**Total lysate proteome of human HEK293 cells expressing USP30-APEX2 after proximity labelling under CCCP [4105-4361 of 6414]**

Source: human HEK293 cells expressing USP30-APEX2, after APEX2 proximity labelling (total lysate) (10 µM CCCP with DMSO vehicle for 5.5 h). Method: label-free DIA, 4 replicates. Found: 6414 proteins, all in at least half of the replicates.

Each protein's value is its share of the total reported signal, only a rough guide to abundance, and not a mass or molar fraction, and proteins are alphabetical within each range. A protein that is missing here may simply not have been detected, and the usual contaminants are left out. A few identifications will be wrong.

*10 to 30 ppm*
- AAK1
- ABL2
- ACADS
- ACAP2
- ACOT8
- ACP2
- ACSS2
- AKAP13
- AKT1
- AKT3
- ALG10/ALG10B
- ANO10
- AP1G2
- APLP2
- APP
- ARHGAP35
- ARHGEF18
- ARL6IP6
- ARMC9
- ASS1
- ATG16L1
- ATG2B
- ATP11C
- ATXN3
- B3GALT6
- BCAR1
- BCL2L13
- BOLA3
- C1orf52
- C2CD5
- CAMK2G
- CAP2
- CAPN7
- CBX2
- CCNB2
- CCNH
- CDC42EP4
- CDT1
- CEP135
- CEP55
- CEP97
- CERS1
- CIC
- CISD3
- CKS2
- CLN5
- CLN6
- COG2
- COG6
- COL14A1
- COL6A1
- COLEC12
- COX7A2L
- DAG1
- DAXX
- DCAF13
- DERPC
- DFFB
- DIP2A
- DMD
- DPYSL4
- DVL3
- ECSIT
- EFNB1
- EIF1AD
- ENDOD1
- ESPL1
- FAM107B
- FBXO7
- FIBP
- FKBP7
- FMNL2
- FN1
- FOXC1
- FSAF1
- GATA6
- GGPS1
- GID8
- GLE1
- GLTP
- GNPAT
- GOSR2
- GPN1
- GTPBP10
- HAUS8
- HINT3
- HSD17B7
- HSD17B8
- IFT81
- IMPACT
- INTS13
- INTS5
- INTS7
- ITGAV
- KDM2B
- KDM4A
- KIAA0319L
- KMT2A
- KMT2D
- LACTB
- LAMB2
- LGALS1
- LGMN
- LIPA
- LMCD1
- LSS
- MACO1
- MACROD1
- MAP3K2
- MARCHF5
- MAZ
- MCOLN3
- MDP1
- MED16
- MED18
- MED25
- MED4
- MEMO1
- MFGE8
- MGME1
- Mgu
- MIB1
- MICALL1
- MICU1
- MMADHC
- MOSPD2
- MRPL32
- MSTO1
- MTIF2
- MTMR1
- MTMR2
- NADSYN1
- NDRG1
- NFIA
- NIPSNAP3A
- NKAPD1
- NME7
- NSUN6
- NUDT9
- NUF2
- NUSAP1
- ORC4
- ORC6
- OSBPL1A
- OSBPL2
- OTUD5
- P3H4
- PABIR2
- PAK4
- PALS1
- PAXIP1
- PCCB
- PCLO
- PDRG1
- PGGT1B
- PLEKHF1
- PLPP3
- PNKP
- POGLUT1
- PPIC
- PPM1H
- PRKG1
- PRPF39
- PRXL2A
- PSAP
- PSTPIP2
- PTP4A2
- PTPRG
- PUM2
- QPCTL
- QTRT2
- R3HCC1
- RABGAP1L
- RAF1
- RASSF2
- RBM15B
- RBM5
- RBMS3
- RETSAT
- RFLNB
- RHBDD2
- RPRD2
- RPS6KA5
- RSF1
- RTF2
- SCAF1
- SCARF2
- SDE2
- SEL1L
- SEPTIN4/SEPTIN1
- SERINC1
- SERPINB1
- SH3BGRL2
- SIRT2
- SLBP
- SLC17A5
- SLC25A15
- SLC25A21
- SLC39A14
- SMARCAD1
- SMC5
- SMIM12
- SNIP1
- SNUPN
- SOWAHC
- SPCS1
- SPG21
- SPIN1
- SQSTM1
- SRR
- STK38
- STX16
- STX5
- STXBP6
- SUDS3
- SYVN1
- TACC1
- TAF7
- TARBP2
- TBC1D2B
- TBC1D5
- TBCEL
- TFB1M
- THADA
- TIMM29
- TJP2
- TMEM115
- TOR3A
- TRAF6
- TRAPPC13
- TRIP10
- TRMT11
- TRMT61A
- TSR3
- TTF2
- TTI1
- TTYH3
- TUSC2
- TYSND1
- UCKL1
- UIMC1
- URI1
- USP13
- USP16
- USP28
- USP47
- VPS26C
- WAC
- WARS2
- WDR41
- WLS
- YAF2
- YEATS4
- ZCRB1
- ZFP91
- ZNF320/ZNF845
- ZNF346